== PE P-33:2 ==

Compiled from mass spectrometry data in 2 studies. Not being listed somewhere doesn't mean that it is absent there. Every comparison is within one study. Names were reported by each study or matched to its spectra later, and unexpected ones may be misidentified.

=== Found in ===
- blood plasma (Homo sapiens) [1 study]
- frontal cortex (Homo sapiens) [1 study]

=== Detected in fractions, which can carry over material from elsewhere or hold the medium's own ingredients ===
- frontal cortex, extracellular vesicles (Homo sapiens) [1 study]